## Equus caballus MYOZ2 myozenin 2

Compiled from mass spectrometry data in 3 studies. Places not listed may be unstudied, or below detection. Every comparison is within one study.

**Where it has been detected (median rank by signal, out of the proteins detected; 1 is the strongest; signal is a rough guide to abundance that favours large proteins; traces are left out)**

left ventricle | rank 1100 of 3600 (2 studies, 710 to 1500)
right ventricle | rank 1300 of 4600 (1 study)
left atrium | rank 1500 of 3100 (3 studies, 1500 to 1600)
right atrium | rank 1700 of 3900 (2 studies, 1700 to 1800)